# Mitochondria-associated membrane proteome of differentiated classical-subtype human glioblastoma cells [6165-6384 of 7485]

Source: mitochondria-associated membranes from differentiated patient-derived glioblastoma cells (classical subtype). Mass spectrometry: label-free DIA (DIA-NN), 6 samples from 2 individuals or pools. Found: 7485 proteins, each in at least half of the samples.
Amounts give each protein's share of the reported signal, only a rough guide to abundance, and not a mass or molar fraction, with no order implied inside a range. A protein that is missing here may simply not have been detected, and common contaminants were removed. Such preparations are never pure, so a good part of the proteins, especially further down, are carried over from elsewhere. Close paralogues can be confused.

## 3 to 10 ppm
gene name,protein id,protein,known location
ABHD17A,Q96GS6,Alpha/beta hydrolase domain-containing protein 17A,cell membrane and endosome membrane
ABT1,Q9ULW3,Activator of basal transcription 1,nucleus and nucleolus
ADCK2,Q7Z695,Uncharacterized aarF domain-containing protein kinase 2,mitochondrion and membrane
ADRB2,P07550,Beta-2 adrenergic receptor,cell membrane and early endosome
AGAP1,Q9UPQ3,"Arf-GAP with GTPase, ANK repeat and PH domain-containing protein 1",cytoplasm
AKT1S1,Q96B36,Proline-rich AKT1 substrate 1,cytoplasm and cytosol
ALKBH7,Q9BT30,"Alpha-ketoglutarate-dependent dioxygenase alkB homolog 7, mitochondrial",mitochondrion
AMPH,P49418,Amphiphysin,cytoplasmic vesicle and secretory vesicle
ANAPC10,Q9UM13,Anaphase-promoting complex subunit 10,
ANGEL1,Q9UNK9,Protein angel homolog 1,
ANKMY2,Q8IV38,Ankyrin repeat and MYND domain-containing protein 2,cell projection and cilium
ANKRD46,Q86W74,Ankyrin repeat domain-containing protein 46,membrane
ANKZF1,Q9H8Y5,tRNA endonuclease ANKZF1,cytoplasm
ARHGAP31,Q2M1Z3,Rho GTPase-activating protein 31,cell projection and lamellipodium
ARHGAP32,A7KAX9,Rho GTPase-activating protein 32,postsynaptic density and cell projection
ARHGAP42,A6NI28,Rho GTPase-activating protein 42,
ARL13B,Q3SXY8,ADP-ribosylation factor-like protein 13B,cell projection and cilium membrane
ASPHD2,Q6ICH7,Aspartate beta-hydroxylase domain-containing protein 2,membrane
ATP10D,Q9P241,Phospholipid-transporting ATPase VD,cell membrane and endoplasmic reticulum
ATP8B2,P98198,Phospholipid-transporting ATPase ID,cell membrane and endoplasmic reticulum
B3GALNT1,O75752,"UDP-GalNAc:beta-1,3-N-acetylgalactosaminyltransferase 1",Golgi
B3GNT2,Q9NY97,"N-acetyllactosaminide beta-1,3-N-acetylglucosaminyltransferase 2",Golgi
BCLAF3,A2AJT9,BCLAF1 and THRAP3 family member 3,mitochondrion
BHLHE40,O14503,Class E basic helix-loop-helix protein 40,cytoplasm and nucleus
BNC2,Q6ZN30,Zinc finger protein basonuclin-2,nucleus
BRIP1,Q9BX63,Fanconi anemia group J protein,nucleus and cytoplasm
C19orf47,Q8N9M1,Uncharacterized protein C19orf47,
C1orf122,Q6ZSJ8,Uncharacterized protein C1orf122,
CAAP1,Q9H8G2,Caspase activity and apoptosis inhibitor 1,
CABLES1,Q8TDN4,CDK5 and ABL1 enzyme substrate 1,nucleus and cytoplasm
CCDC88C,Q9P219,Protein Daple,cytoplasm and cell junction
CD68,P34810,Macrosialin,cell membrane and endosome membrane
CDCA5,Q96FF9,Sororin,nucleus and chromosome
CDON,Q4KMG0,Cell adhesion molecule-related/down-regulated by oncogenes,cell membrane
CENPO,Q9BU64,Centromere protein O,nucleus and chromosome
CENPQ,Q7L2Z9,Centromere protein Q,nucleus and chromosome
CEP192,Q8TEP8,Centrosomal protein of 192 kDa,cytoplasm and cytoskeleton
CERS4,Q9HA82,Ceramide synthase 4,endoplasmic reticulum
CETN3,O15182,Centrin-3,cytoplasm and cytoskeleton
CHDH,Q8NE62,"Choline dehydrogenase, mitochondrial",mitochondrion
CIAO1,O76071,Probable cytosolic iron-sulfur protein assembly protein CIAO1,cytoplasm
CMIP,Q8IY22,C-Maf-inducing protein,nucleus and cytoplasm
CYB5D2,Q8WUJ1,Neuferricin,secreted
CYP26B1,Q9NR63,Cytochrome P450 26B1,endoplasmic reticulum and microsome membrane
CYP2J2,P51589,Cytochrome P450 2J2,endoplasmic reticulum and microsome membrane
CYTH3,O43739,Cytohesin-3,cytoplasm and cytosol
DCTN6,O00399,Dynactin subunit 6,cytoplasm and cytoskeleton
DHX38,Q92620,Pre-mRNA-splicing factor ATP-dependent RNA helicase PRP16,nucleus
DPF3,Q92784,Zinc finger protein DPF3,nucleus
DPP9,Q86TI2,Dipeptidyl peptidase 9,cytoplasm and cytosol
DRG2,P55039,Developmentally-regulated GTP-binding protein 2,nucleus and cytoplasm
EDNRB,P24530,Endothelin receptor type B,cell membrane
EPC1,Q9H2F5,Enhancer of polycomb homolog 1,nucleus and cytoplasm
ERCC6,Q03468,DNA excision repair protein ERCC-6,nucleus and chromosome
ESPL1,Q14674,Separin,cytoplasm and nucleus
F2R,P25116,Proteinase-activated receptor 1,cell membrane
FAM111B,Q6SJ93,Serine protease FAM111B,
FAM169A,Q9Y6X4,Soluble lamin-associated protein of 75 kDa,nucleus
FASTK,Q14296,Fas-activated serine/threonine kinase,mitochondrion
FIG4,Q92562,Polyphosphoinositide phosphatase,endosome membrane
FIZ1,Q96SL8,Flt3-interacting zinc finger protein 1,cytoplasm and nucleus
FNBP1,Q96RU3,Formin-binding protein 1,cytoplasm and cytoskeleton
FOXG1,P55316,Forkhead box protein G1,nucleus
FRAS1,Q86XX4,Extracellular matrix organizing protein FRAS1,cell membrane
FUNDC1,Q8IVP5,FUN14 domain-containing protein 1,mitochondrion
GAL3ST4,Q96RP7,Galactose-3-O-sulfotransferase 4,Golgi
GDPD5,Q8WTR4,Glycerophosphodiester phosphodiesterase domain-containing protein 5,endomembrane system and cytoplasm
GEMIN6,Q8WXD5,Gem-associated protein 6,nucleus and nucleoplasm
GEMIN8,Q9NWZ8,Gem-associated protein 8,nucleus and gem
GM2A,P17900,Ganglioside GM2 activator,lysosome
GPATCH8,Q9UKJ3,G patch domain-containing protein 8,
GRIA3,P42263,Glutamate receptor 3,cell membrane and postsynaptic cell membrane
GTF2E1,P29083,General transcription factor IIE subunit 1,nucleus
GYG1,P46976,Glycogenin-1,cytoplasm and nucleus
HAUS4,Q9H6D7,HAUS augmin-like complex subunit 4,cytoplasm and cytoskeleton
HPS6,Q86YV9,BLOC-2 complex member HPS6,microsome membrane and cytoplasm
ICE2,Q659A1,Little elongation complex subunit 2,nucleus
IFI35,P80217,Interferon-induced 35 kDa protein,cytoplasm and nucleus
IFIT5,Q13325,Interferon-induced protein with tetratricopeptide repeats 5,cell projection and ruffle membrane
IFT122,Q9HBG6,Intraflagellar transport protein 122 homolog,cell projection and cilium
IFT74,Q96LB3,Intraflagellar transport protein 74 homolog,cell projection and cilium
IGBP1,P78318,Immunoglobulin-binding protein 1,cytoplasm
IGFBP2,P18065,Insulin-like growth factor-binding protein 2,secreted
ISCA2,Q86U28,"Iron-sulfur cluster assembly 2 homolog, mitochondrial",mitochondrion
ITPA,Q9BY32,Inosine triphosphate pyrophosphatase,cytoplasm
JCAD,Q9P266,Junctional cadherin 5-associated protein,cell junction and adherens junction
JPT2,Q9H910,Jupiter microtubule associated homolog 2,cytoplasm and nucleus
KANSL2,Q9H9L4,KAT8 regulatory NSL complex subunit 2,nucleus and mitochondrion
KAT2B,Q92831,Histone acetyltransferase KAT2B,nucleus and cytoplasm
KDM3A,Q9Y4C1,Lysine-specific demethylase 3A,cytoplasm and nucleus
KIF15,Q9NS87,Kinesin-like protein KIF15,cytoplasm and cytoskeleton
KIN,O60870,DNA/RNA-binding protein KIN17,nucleus and cytoplasm
KLF13,Q9Y2Y9,Krueppel-like factor 13,nucleus
KNOP1,Q1ED39,Lysine-rich nucleolar protein 1,nucleus and nucleolus
LAMTOR5,O43504,Ragulator complex protein LAMTOR5,lysosome and cytoplasm
LENG1,Q96BZ8,Leukocyte receptor cluster member 1,
LIX1L,Q8IVB5,LIX1-like protein,
LPL,P06858,Lipoprotein lipase,cell membrane and secreted
MAP4K3,Q8IVH8,Mitogen-activated protein kinase kinase kinase kinase 3,
MBIP,Q9NS73,MAP3K12-binding inhibitory protein 1,nucleus and cytoplasm
MECOM,Q03112,Histone-lysine N-methyltransferase MECOM,nucleus and cytoplasm
MED25,Q71SY5,Mediator of RNA polymerase II transcription subunit 25,nucleus
MEGF9,Q9H1U4,Multiple epidermal growth factor-like domains protein 9,membrane
MFSD2A,Q8NA29,Sodium-dependent lysophosphatidylcholine symporter 1,cell membrane and endoplasmic reticulum
MFSD9,Q8NBP5,Major facilitator superfamily domain-containing protein 9,membrane
MITD1,Q8WV92,MIT domain-containing protein 1,late endosome membrane and midbody
MOB3A,Q96BX8,MOB kinase activator 3A,
MON1B,Q7L1V2,Vacuolar fusion protein MON1 homolog B,
MPV17L2,Q567V2,Mpv17-like protein 2,membrane and mitochondrion
MROH1,Q8NDA8,Maestro heat-like repeat-containing protein family member 1,lysosome
MTERF1,Q99551,"Transcription termination factor 1, mitochondrial",mitochondrion
MYCBP,Q99417,c-Myc-binding protein,cytoplasm and nucleus
NDFIP2,Q9NV92,NEDD4 family-interacting protein 2,endosome membrane and Golgi
NEDD4,P46934,E3 ubiquitin-protein ligase NEDD4,cytoplasm and nucleus
NIPAL3,Q6P499,NIPA-like protein 3,membrane
NLGN4X,Q8N0W4,"Neuroligin-4, X-linked",cell membrane and postsynaptic density membrane
NMI,Q13287,N-myc-interactor,cytoplasm and nucleus
NPEPL1,Q8NDH3,Probable aminopeptidase NPEPL1,
NUBP1,P53384,Cytosolic Fe-S cluster assembly factor NUBP1,cytoplasm and nucleus
OFD1,O75665,Centriole and centriolar satellite protein OFD1,cytoplasm and cytoskeleton
OPTN,Q96CV9,Optineurin,cytoplasm and perinuclear region
OSBPL6,Q9BZF3,Oxysterol-binding protein-related protein 6,cytoplasm and cytosol
PAK1,Q13153,Serine/threonine-protein kinase PAK 1,cytoplasm and cell junction
PCDH1,Q08174,Protocadherin-1,cell junction and cell membrane
PCDHGB2,Q9Y5G2,Protocadherin gamma-B2,cell membrane
PDPK1,O15530,3-phosphoinositide-dependent protein kinase 1,cytoplasm and nucleus
PHF20L1,A8MW92,PHD finger protein 20-like protein 1,nucleus
PHKA2,P46019,"Phosphorylase b kinase regulatory subunit alpha, liver isoform",cell membrane
PI4KB,Q9UBF8,Phosphatidylinositol 4-kinase beta,endomembrane system and mitochondrion
PIGH,Q14442,Phosphatidylinositol N-acetylglucosaminyltransferase subunit H,cytoplasm
PITPNM3,Q9BZ71,Membrane-associated phosphatidylinositol transfer protein 3,endomembrane system
PLAA,Q9Y263,Phospholipase A-2-activating protein,nucleus and cytoplasm
PNPLA2,Q96AD5,Patatin-like phospholipase domain-containing protein 2,lipid droplet and cell membrane
POC1A,Q8NBT0,POC1 centriolar protein homolog A,cytoplasm and cytoskeleton
POC1B,Q8TC44,POC1 centriolar protein homolog B,cytoplasm and cytoskeleton
POLR1H,Q9P1U0,DNA-directed RNA polymerase I subunit RPA12,nucleus and nucleolus
POT1,Q9NUX5,Protection of telomeres protein 1,nucleus and chromosome
PPIL2,Q13356,RING-type E3 ubiquitin-protein ligase PPIL2,nucleus
PPIL3,Q9H2H8,Peptidyl-prolyl cis-trans isomerase-like 3,
PPP1R35,Q8TAP8,Protein phosphatase 1 regulatory subunit 35,cytoplasm and cytoskeleton
PPP2R1B,P30154,Serine/threonine-protein phosphatase 2A 65 kDa regulatory subunit A beta isoform,
PPP6R1,Q9UPN7,Serine/threonine-protein phosphatase 6 regulatory subunit 1,cytoplasm
PRKD2,Q9BZL6,Serine/threonine-protein kinase D2,cytoplasm and cell membrane
PRPS2,P11908,Ribose-phosphate pyrophosphokinase 2,
PRR14,Q9BWN1,Proline-rich protein 14,chromosome and nucleus
PSG5,Q15238,Pregnancy-specific beta-1-glycoprotein 5,secreted
PSMB9,P28065,Proteasome subunit beta type-9,cytoplasm and nucleus
PSME4,Q14997,Proteasome activator complex subunit 4,cytoplasm and cytosol
PTGR1,Q14914,Prostaglandin reductase 1,cytoplasm
PTPN21,Q16825,Tyrosine-protein phosphatase non-receptor type 21,cytoplasm and cytoskeleton
PWWP3A,Q2TAK8,PWWP domain-containing DNA repair factor 3A,nucleus
PYGL,P06737,"Glycogen phosphorylase, liver form",cytoplasm and cytosol
PYM1,Q9BRP8,Partner of Y14 and mago,cytoplasm and nucleus
RAB11FIP1,Q6WKZ4,Rab11 family-interacting protein 1,recycling endosome and cytoplasmic vesicle
RAB11FIP2,Q7L804,Rab11 family-interacting protein 2,cell projection and phagocytic cup
RAD54L,Q92698,DNA repair and recombination protein RAD54-like,nucleus
RAPGEF6,Q8TEU7,Rap guanine nucleotide exchange factor 6,cytoplasm and cell membrane
RARRES2,Q99969,Retinoic acid receptor responder protein 2,secreted
RBBP6,Q7Z6E9,E3 ubiquitin-protein ligase RBBP6,nucleus and nucleolus
RBPMS,Q93062,RNA-binding protein with multiple splicing,nucleus and cytoplasm
REEP2,Q9BRK0,Receptor expression-enhancing protein 2,membrane
RELCH,Q9P260,RAB11-binding protein RELCH,recycling endosome and Golgi
RGP1,Q92546,RAB6A-GEF complex partner protein 2,cytoplasm and cytosol
RHBDD3,Q9Y3P4,Rhomboid domain-containing protein 3,membrane
RLIM,Q9NVW2,E3 ubiquitin-protein ligase RLIM,nucleus
RNF214,Q8ND24,RING finger protein 214,
RP9,Q8TA86,Retinitis pigmentosa 9 protein,nucleus
RPRD1A,Q96P16,Regulation of nuclear pre-mRNA domain-containing protein 1A,nucleus
RSBN1,Q5VWQ0,Lysine-specific demethylase 9,nucleus
SAPCD2,Q86UD0,Suppressor APC domain-containing protein 2,cytoplasm and nucleus
SFSWAP,Q12872,"Splicing factor, suppressor of white-apricot homolog",nucleus
SLC25A26,Q70HW3,Mitochondrial S-adenosylmethionine carrier protein,mitochondrion
SLC35A5,Q9BS91,UDP-sugar transporter protein SLC35A5,Golgi
SLC35F5,Q8WV83,Solute carrier family 35 member F5,membrane
SLC4A1AP,Q9BWU0,Kanadaptin,nucleus and cytoplasm
SMDT1,Q9H4I9,"Essential MCU regulator, mitochondrial",mitochondrion
SMIM12,Q96EX1,Small integral membrane protein 12,membrane
SPTY2D1,Q68D10,Protein SPT2 homolog,nucleus and nucleolus
SRR,Q9GZT4,Serine racemase,
STAT5B,P51692,Signal transducer and activator of transcription 5B,cytoplasm and nucleus
TAF3,Q5VWG9,Transcription initiation factor TFIID subunit 3,nucleus
TBCC,Q15814,Tubulin-specific chaperone C,cytoplasm
TCF12,Q99081,Transcription factor 12,nucleus
TDP1,Q9NUW8,Tyrosyl-DNA phosphodiesterase 1,nucleus and cytoplasm
TDRD7,Q8NHU6,Tudor domain-containing protein 7,cytoplasm
TFAP2C,Q92754,Transcription factor AP-2 gamma,nucleus
TGFB3,P10600,Transforming growth factor beta-3 proprotein,secreted and extracellular space
TGFBR2,P37173,TGF-beta receptor type-2,cell membrane and membrane raft
THADA,Q6YHU6,tRNA (32-2'-O)-methyltransferase regulator THADA,
THEM4,Q5T1C6,Acyl-coenzyme A thioesterase THEM4,cell membrane and cell projection
THUMPD3,Q9BV44,tRNA (guanine(6)-N(2))-methyltransferase THUMP3,cytoplasm
TICAM2,Q86XR7,TIR domain-containing adapter molecule 2,cytoplasm and Golgi
TIMELESS,Q9UNS1,Protein timeless homolog,nucleus and chromosome
TLR3,O15455,Toll-like receptor 3,endoplasmic reticulum and endosome membrane
TMEM219,Q86XT9,Insulin-like growth factor-binding protein 3 receptor,cell membrane
TMEM248,Q9NWD8,Transmembrane protein 248,membrane
TMEM50A,O95807,Transmembrane protein 50A,membrane
TNK2,Q07912,Activated CDC42 kinase 1,cell membrane and nucleus
TNRC6A,Q8NDV7,Trinucleotide repeat-containing gene 6A protein,cytoplasm and p-body
TRIM27,P14373,Zinc finger protein RFP,nucleus and cytoplasm
TSHZ3,Q63HK5,Teashirt homolog 3,nucleus and cell projection
TTC21B,Q7Z4L5,Tetratricopeptide repeat protein 21B,cytoplasm and cytoskeleton
TTLL12,Q14166,Tubulin--tyrosine ligase-like protein 12,cytoplasm and midbody
UAP1,Q16222,UDP-N-acetylhexosamine pyrophosphorylase,cytoplasm and cytosol
UBA2,Q9UBT2,SUMO-activating enzyme subunit 2,cytoplasm and nucleus
UBE2E3,Q969T4,Ubiquitin-conjugating enzyme E2 E3,nucleus and cytoplasm
UEVLD,Q8IX04,Ubiquitin-conjugating enzyme E2 variant 3,
USF1,P22415,Upstream stimulatory factor 1,nucleus
UVRAG,Q9P2Y5,UV radiation resistance-associated gene protein,late endosome and lysosome
VAV2,P52735,Guanine nucleotide exchange factor VAV2,
VSIG10,Q8N0Z9,V-set and immunoglobulin domain-containing protein 10,membrane
WDR55,Q9H6Y2,WD repeat-containing protein 55,nucleus and nucleolus
YAP1,P46937,Transcriptional coactivator YAP1,cytoplasm and nucleus
ZBTB38,Q8NAP3,Zinc finger and BTB domain-containing protein 38,nucleus and chromosome
ZDHHC8,Q9ULC8,Palmitoyltransferase ZDHHC8,Golgi and mitochondrion
ZNF317,Q96PQ6,Zinc finger protein 317,nucleus
ZNF746,Q6NUN9,Zinc finger protein 746,cytoplasm and nucleus
ZNF830,Q96NB3,Zinc finger protein 830,nucleus and chromosome
ZNF865,P0CJ78,Zinc finger protein 865,nucleus
ZSCAN21,Q9Y5A6,Zinc finger and SCAN domain-containing protein 21,nucleus